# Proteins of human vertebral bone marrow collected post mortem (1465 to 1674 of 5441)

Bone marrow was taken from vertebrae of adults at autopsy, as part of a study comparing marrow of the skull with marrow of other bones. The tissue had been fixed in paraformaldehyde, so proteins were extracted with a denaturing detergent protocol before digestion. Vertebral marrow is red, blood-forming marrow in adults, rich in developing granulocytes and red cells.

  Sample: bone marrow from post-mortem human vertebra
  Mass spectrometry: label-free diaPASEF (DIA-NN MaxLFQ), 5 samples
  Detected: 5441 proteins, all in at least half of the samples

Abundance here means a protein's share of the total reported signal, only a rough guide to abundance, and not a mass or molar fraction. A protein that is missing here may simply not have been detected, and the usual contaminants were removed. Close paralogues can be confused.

Glycylpeptide N-tetradecanoyltransferase 1 (NMT1) [P30419]: 110 ppm; Dynein axonemal assembly factor 5 (DNAAF5) [Q86Y56]: 110 ppm; ATP-binding cassette sub-family B member 10, mitochondrial (ABCB10) [Q9NRK6]: 110 ppm; Collagen alpha-1(XV) chain (COL15A1) [P39059]: 110 ppm; Ubiquitin carboxyl-terminal hydrolase 15 (USP15) [Q9Y4E8]: 110 ppm; N-sulphoglucosamine sulphohydrolase (SGSH) [P51688]: 110 ppm; Cytochrome c oxidase subunit 6B1 (COX6B1) [P14854]: 110 ppm; Eukaryotic translation initiation factor 4B (EIF4B) [P23588]: 110 ppm; NADP-dependent malic enzyme (ME1) [P48163]: 110 ppm; Copine-1 (CPNE1) [Q99829]: 110 ppm; RNA-binding protein FXR1 (FXR1) [P51114]: 110 ppm.
Nucleosome assembly protein 1-like 4 (NAP1L4) [Q99733]: 110 ppm; Proteasome activator complex subunit 3 (PSME3) [P61289]: 110 ppm; Zinc finger FYVE domain-containing protein 26 (ZFYVE26) [Q68DK2]: 110 ppm; Deoxyuridine 5'-triphosphate nucleotidohydrolase, mitochondrial (DUT) [P33316]: 110 ppm; Large ribosomal subunit protein uL5 (RPL11) [P62913]: 110 ppm; Docking protein 3 (DOK3) [Q7L591]: 110 ppm; Double-stranded RNA-specific adenosine deaminase (ADAR) [P55265]: 110 ppm; Isocitrate dehydrogenase [NAD] subunit alpha, mitochondrial (IDH3A) [P50213]: 110 ppm; Vesicle transport through interaction with t-SNAREs homolog 1A (VTI1A) [Q96AJ9]: 110 ppm; Engulfment and cell motility protein 1 (ELMO1) [Q92556]: 110 ppm; Multimerin-1 (MMRN1) [Q13201]: 110 ppm.
Heterogeneous nuclear ribonucleoprotein H (HNRNPH1) [P31943]: 110 ppm; NADH dehydrogenase [ubiquinone] flavoprotein 2, mitochondrial (NDUFV2) [P19404]: 110 ppm; RNA cytosine C(5)-methyltransferase NSUN2 (NSUN2) [Q08J23]: 110 ppm; DNA repair protein complementing XP-C cells (XPC) [Q01831]: 110 ppm, found in 4 of 5; Ras-related protein Rab-27B (RAB27B) [O00194]: 110 ppm; Adipose-secreted signaling protein (ADISSP) [Q9GZN8]: 110 ppm; Large ribosomal subunit protein mL46 (MRPL46) [Q9H2W6]: 110 ppm; Septin-7 (SEPTIN7) [Q16181]: 110 ppm; Tubulin beta-6 chain (TUBB6) [Q9BUF5]: 110 ppm; Serine/threonine-protein kinase D1 (PRKD1) [Q15139]: 110 ppm; Sorting nexin-6 (SNX6) [Q9UNH7]: 110 ppm.
Kinesin-like protein KIF21B (KIF21B) [O75037]: 110 ppm; U4/U6 small nuclear ribonucleoprotein Prp3 (PRPF3) [O43395]: 110 ppm; AMP deaminase 3 (AMPD3) [Q01432]: 110 ppm; EH domain-containing protein 2 (EHD2) [Q9NZN4]: 110 ppm; Aminopeptidase N (ANPEP) [P15144]: 110 ppm; DNA repair protein RAD50 (RAD50) [Q92878]: 110 ppm; Terminal nucleotidyltransferase 5C (TENT5C) [Q5VWP2]: 110 ppm; DNA-directed RNA polymerase II subunit RPB1 (POLR2A) [P24928]: 110 ppm; Chondroitin sulfate proteoglycan 4 (CSPG4) [Q6UVK1]: 110 ppm, found in 4 of 5; RNA-binding protein 10 (RBM10) [P98175]: 110 ppm; Hepatitis A virus cellular receptor 2 (HAVCR2) [Q8TDQ0]: 110 ppm.
Small ribosomal subunit protein eS6 (RPS6) [P62753]: 110 ppm; Ribose-phosphate pyrophosphokinase 2 (PRPS2/PRPS1) [P11908]: 110 ppm; V-type proton ATPase subunit E 1 (ATP6V1E1) [P36543]: 110 ppm; Dysferlin (DYSF) [O75923]: 110 ppm; Coatomer subunit beta (COPB1) [P53618]: 110 ppm; Chitinase domain-containing protein 1 (CHID1) [Q9BWS9]: 110 ppm; Eukaryotic translation initiation factor 5 (EIF5) [P55010]: 110 ppm; Host cell factor 1 (HCFC1) [P51610]: 110 ppm; Poly [ADP-ribose] polymerase 1 (PARP1) [P09874]: 110 ppm; Lysosomal protective protein (CTSA) [P10619]: 110 ppm; U6 snRNA-associated Sm-like protein LSm6 (LSM6) [P62312]: 110 ppm.
Small ribosomal subunit protein eS27 (RPS27/RPS27L) [P42677]: 110 ppm; Glutathione S-transferase P (GSTP1) [P09211]: 110 ppm; Oxysterol-binding protein 1 (OSBP) [P22059]: 110 ppm; Leukocyte immunoglobulin-like receptor subfamily B member 5 (LILRB5) [O75023]: 110 ppm; Endoplasmic reticulum aminopeptidase 1 (ERAP1) [Q9NZ08]: 110 ppm; Rho GTPase-activating protein 4 (ARHGAP4) [P98171]: 110 ppm; Glutathione hydrolase 5 proenzyme (GGT5) [P36269]: 110 ppm; Nuclear pore complex protein Nup205 (NUP205) [Q92621]: 110 ppm; Replication protein A 70 kDa DNA-binding subunit (RPA1) [P27694]: 110 ppm; Histone acetyltransferase p300 (EP300/CREBBP) [Q09472]: 110 ppm; Tyrosine-protein kinase Lyn (LYN) [P07948]: 110 ppm.
Small ribosomal subunit protein eS12 (RPS12) [P25398]: 110 ppm; Mitochondrial import inner membrane translocase subunit TIM16 (PAM16) [Q9Y3D7]: 110 ppm, found in 3 of 5; NudC domain-containing protein 1 (NUDCD1) [Q96RS6]: 110 ppm; Uncharacterized bromodomain-containing protein 10 (BRD10) [Q5HYC2]: 110 ppm, found in 4 of 5; Coagulation factor XIII A chain (F13A1) [P00488]: 110 ppm; Dolichyl-diphosphooligosaccharide--protein glycosyltransferase subunit DAD1 (DAD1) [P61803]: 110 ppm; Guanylate kinase (GUK1) [Q16774]: 110 ppm; Actin-related protein 8 (ACTR8) [Q9H981]: 110 ppm, found in 3 of 5; Alpha-2-macroglobulin receptor-associated protein (LRPAP1) [P30533]: 110 ppm; Platelet glycoprotein Ib alpha chain (GP1BA) [P07359]: 110 ppm; Dedicator of cytokinesis protein 5 (DOCK5) [Q9H7D0]: 110 ppm.
Glycogen [starch] synthase, muscle (GYS1) [P13807]: 110 ppm; Myosin-8 (MYH8) [P13535]: 110 ppm, found in 4 of 5; Small ribosomal subunit protein eS21 (RPS21) [P63220]: 110 ppm; Tissue alpha-L-fucosidase (FUCA1) [P04066]: 110 ppm; Tubulin beta-2A chain (TUBB2A/TUBB2B) [Q13885]: 110 ppm; E3 ubiquitin-protein ligase TRIM58 (TRIM58) [Q8NG06]: 110 ppm; C-type lectin domain family 4 member G (CLEC4G) [Q6UXB4]: 110 ppm; Aspartyl/asparaginyl beta-hydroxylase (ASPH) [Q12797]: 110 ppm; Sterile alpha motif domain-containing protein 1 (SAMD1) [Q6SPF0]: 110 ppm; D-glutamate cyclase, mitochondrial (DGLUCY) [Q7Z3D6]: 110 ppm; Complex I assembly factor ACAD9, mitochondrial (ACAD9) [Q9H845]: 110 ppm.
Guanine nucleotide-exchange factor SEC12 (PREB) [Q9HCU5]: 110 ppm; Pre-mRNA-processing factor 6 (PRPF6) [O94906]: 110 ppm; Tubulin beta-4A chain (TUBB4A) [P04350]: 110 ppm; Sequestosome-1 (SQSTM1) [Q13501]: 110 ppm; Eukaryotic translation initiation factor 4 gamma 2 (EIF4G2) [P78344]: 110 ppm; HLA class I histocompatibility antigen, C alpha chain (HLA-C) [P10321]: 110 ppm; Casein kinase I isoform alpha (CSNK1A1) [P48729]: 110 ppm; DNA-directed RNA polymerase II subunit RPB9 (POLR2I) [P36954]: 110 ppm; Histidine-rich glycoprotein (HRG) [P04196]: 110 ppm; Sorting nexin-33 (SNX33) [Q8WV41]: 110 ppm; Rab-like protein 6 (RABL6) [Q3YEC7]: 110 ppm.
Carboxypeptidase D (CPD) [O75976]: 110 ppm; Neutrophil cytosol factor 2 (NCF2) [P19878]: 110 ppm; Large ribosomal subunit protein mL44 (MRPL44) [Q9H9J2]: 110 ppm; Asparagine--tRNA ligase, cytoplasmic (NARS1) [O43776]: 110 ppm; Signal peptidase complex catalytic subunit SEC11C (SEC11C) [Q9BY50]: 110 ppm; Sister chromatid cohesion protein PDS5 homolog A (PDS5A) [Q29RF7]: 110 ppm; Rab11 family-interacting protein 1 (RAB11FIP1) [Q6WKZ4]: 110 ppm; Large ribosomal subunit protein eL31 (RPL31) [P62899]: 110 ppm; Striatin (STRN) [O43815]: 110 ppm; Hemoglobin subunit epsilon (HBE1) [P02100]: 110 ppm; Adenylate kinase 4, mitochondrial (AK4) [P27144]: 110 ppm.
RNA-binding motif protein, X-linked-like-2 (RBMXL2/RBMX/RBMXL1) [O75526]: 110 ppm; E3 UFM1-protein ligase 1 (UFL1) [O94874]: 110 ppm; SWI/SNF-related matrix-associated actin-dependent regulator of chromatin subfamily A member 4 (SMARCA4) [P51532]: 110 ppm; Chitobiosyldiphosphodolichol beta-mannosyltransferase (ALG1) [Q9BT22]: 110 ppm; High mobility group nucleosome-binding domain-containing protein 4 (HMGN4) [O00479]: 110 ppm; Medium-chain specific acyl-CoA dehydrogenase, mitochondrial (ACADM) [P11310]: 110 ppm; U6 snRNA-associated Sm-like protein LSm3 (LSM3) [P62310]: 110 ppm; Zinc finger CCCH-type antiviral protein 1 (ZC3HAV1) [Q7Z2W4]: 110 ppm; Serine--tRNA ligase, cytoplasmic (SARS1) [P49591]: 100 ppm; Replication factor C subunit 4 (RFC4) [P35249]: 100 ppm; RuvB-like 2 (RUVBL2) [Q9Y230]: 100 ppm.
Caspase-3 (CASP3) [P42574]: 100 ppm; MAP kinase-activated protein kinase 2 (MAPKAPK2) [P49137]: 100 ppm; Ubiquitin-like modifier-activating enzyme 5 (UBA5) [Q9GZZ9]: 100 ppm; Anaphase-promoting complex subunit 16 (ANAPC16) [Q96DE5]: 100 ppm; Protein SET (SET) [Q01105]: 100 ppm; Eukaryotic translation initiation factor 3 subunit C (EIF3C) [Q99613]: 100 ppm; Sarcoplasmic/endoplasmic reticulum calcium ATPase 3 (ATP2A3) [Q93084]: 100 ppm; Endoplasmic reticulum resident protein 29 (ERP29) [P30040]: 100 ppm; Microtubule-actin cross-linking factor 1, isoforms 1/2/3/4/5 (MACF1) [Q9UPN3]: 100 ppm; Integrator complex subunit 1 (INTS1) [Q8N201]: 100 ppm; Ribonuclease T2 (RNASET2) [O00584]: 100 ppm.
Lon protease homolog, mitochondrial (LONP1) [P36776]: 100 ppm; Ethylmalonyl-CoA decarboxylase (ECHDC1) [Q9NTX5]: 100 ppm; Sec1 family domain-containing protein 2 (SCFD2) [Q8WU76]: 100 ppm; sn-1-specific diacylglycerol lipase ABHD11 (ABHD11) [Q8NFV4]: 100 ppm; Unconventional myosin-IXb (MYO9B) [Q13459]: 100 ppm; Inositol hexakisphosphate and diphosphoinositol-pentakisphosphate kinase 2 (PPIP5K2) [O43314]: 100 ppm; Nucleolar transcription factor 1 (UBTF) [P17480]: 100 ppm; BRI3-binding protein (BRI3BP) [Q8WY22]: 100 ppm; Nuclear pore complex protein Nup155 (NUP155) [O75694]: 100 ppm; E3 ubiquitin-protein ligase MIB1 (MIB1) [Q86YT6]: 100 ppm; Nicastrin (NCSTN) [Q92542]: 100 ppm.
1-phosphatidylinositol 4,5-bisphosphate phosphodiesterase delta-1 (PLCD1) [P51178]: 100 ppm; Polyadenylate-binding protein 4 (PABPC4) [Q13310]: 100 ppm; Serum amyloid P-component (APCS) [P02743]: 100 ppm; Elongation factor 1-beta (EEF1B2) [P24534]: 100 ppm; Leucyl-cystinyl aminopeptidase (LNPEP) [Q9UIQ6]: 100 ppm; Protein arginine methyltransferase NDUFAF7, mitochondrial (NDUFAF7) [Q7L592]: 100 ppm; Delta-1-pyrroline-5-carboxylate dehydrogenase, mitochondrial (ALDH4A1) [P30038]: 100 ppm; COP9 signalosome complex subunit 4 (COPS4) [Q9BT78]: 100 ppm; Serine protease HTRA2, mitochondrial (HTRA2) [O43464]: 100 ppm; Transcription initiation factor IIA subunit 2 (GTF2A2) [P52657]: 100 ppm; Nucleolar complex protein 4 homolog (NOC4L) [Q9BVI4]: 100 ppm.
Alpha-(1,6)-fucosyltransferase (FUT8) [Q9BYC5]: 100 ppm; Acidic leucine-rich nuclear phosphoprotein 32 family member A (ANP32A) [P39687]: 100 ppm; Phosphatidylinositol transfer protein beta isoform (PITPNB) [P48739]: 100 ppm; Kinesin-like protein KIF2A (KIF2A) [O00139]: 100 ppm; D-beta-hydroxybutyrate dehydrogenase, mitochondrial (BDH1) [Q02338]: 100 ppm; Monoglyceride lipase (MGLL) [Q99685]: 100 ppm; DNA polymerase alpha subunit B (POLA2) [Q14181]: 100 ppm; Casein kinase II subunit alpha (CSNK2A1) [P68400]: 100 ppm; Uncharacterized protein CXorf38 (CXorf38) [Q8TB03]: 100 ppm; Tyrosine-protein kinase Fes/Fps (FES) [P07332]: 100 ppm; V-type proton ATPase subunit C 1 (ATP6V1C1) [P21283]: 100 ppm.
Mini-chromosome maintenance complex-binding protein (MCMBP) [Q9BTE3]: 100 ppm; Protein SCO1 homolog, mitochondrial (SCO1) [O75880]: 100 ppm; Alpha-actinin-2 (ACTN2) [P35609]: 100 ppm; Leucine--tRNA ligase, cytoplasmic (LARS1) [Q9P2J5]: 100 ppm; 26S proteasome non-ATPase regulatory subunit 8 (PSMD8) [P48556]: 100 ppm; Phosphofurin acidic cluster sorting protein 1 (PACS1) [Q6VY07]: 100 ppm; Cyclin-dependent kinase 11B (CDK11B/CDK11A) [P21127]: 100 ppm; Aldehyde dehydrogenase 1A1 (ALDH1A1) [P00352]: 100 ppm; V-type immunoglobulin domain-containing suppressor of T-cell activation (VSIR) [Q9H7M9]: 100 ppm; Uridine 5'-monophosphate synthase (UMPS) [P11172]: 100 ppm; COP9 signalosome complex subunit 7b (COPS7B) [Q9H9Q2]: 100 ppm.
Transcriptional repressor protein YY1 (YY1) [P25490]: 100 ppm; Complement factor H (CFH) [P08603]: 100 ppm; Long-chain-fatty-acid--CoA ligase 1 (ACSL1) [P33121]: 100 ppm; Leucine-rich repeat-containing protein 47 (LRRC47) [Q8N1G4]: 100 ppm; Transmembrane emp24 domain-containing protein 4 (TMED4) [Q7Z7H5]: 100 ppm; Complement component C8 beta chain (C8B) [P07358]: 100 ppm; Equilibrative nucleoside transporter 1 (SLC29A1) [Q99808]: 100 ppm; Latent-transforming growth factor beta-binding protein 1 (LTBP1) [Q14766]: 100 ppm; Kinesin-like protein KIF20A (KIF20A) [O95235]: 100 ppm; Sodium/potassium-transporting ATPase subunit alpha-1 (ATP1A1) [P05023]: 100 ppm; Splicing factor 3B subunit 2 (SF3B2) [Q13435]: 100 ppm.
Cartilage intermediate layer protein 1 (CILP) [O75339]: 100 ppm, found in 4 of 5; Formin-like protein 1 (FMNL1) [O95466]: 100 ppm; GTPase KRas (KRAS) [P01116]: 100 ppm; Very-long-chain enoyl-CoA reductase (TECR) [Q9NZ01]: 100 ppm; Di-N-acetylchitobiase (CTBS) [Q01459]: 100 ppm; Mitotic spindle assembly checkpoint protein MAD2A (MAD2L1) [Q13257]: 100 ppm; 26S proteasome non-ATPase regulatory subunit 12 (PSMD12) [O00232]: 100 ppm; Olfactomedin-like protein 2A (OLFML2A) [Q68BL7]: 100 ppm; Phosphoribosylformylglycinamidine synthase (PFAS) [O15067]: 100 ppm; E3 ubiquitin/ISG15 ligase TRIM25 (TRIM25) [Q14258]: 100 ppm; 5'-AMP-activated protein kinase catalytic subunit alpha-1 (PRKAA1) [Q13131]: 100 ppm.
Vacuolar fusion protein CCZ1 homolog B (CCZ1B/CCZ1) [P86790]: 100 ppm; V-type proton ATPase subunit D (ATP6V1D) [Q9Y5K8]: 100 ppm; Unconventional myosin-Id (MYO1D) [O94832]: 100 ppm; Beta-enolase (ENO3) [P13929]: 100 ppm; Lipopolysaccharide-responsive and beige-like anchor protein (LRBA) [P50851]: 100 ppm; S-adenosylmethionine synthase isoform type-2 (MAT2A) [P31153]: 100 ppm; Regulator of nonsense transcripts 2 (UPF2) [Q9HAU5]: 100 ppm; Conserved oligomeric Golgi complex subunit 7 (COG7) [P83436]: 100 ppm; Inner centromere protein (INCENP) [Q9NQS7]: 100 ppm; Calcium homeostasis endoplasmic reticulum protein (CHERP) [Q8IWX8]: 100 ppm; Deubiquitinating protein VCPIP1 (VCPIP1) [Q96JH7]: 100 ppm.
Platelet glycoprotein V (GP5) [P40197]: 100 ppm.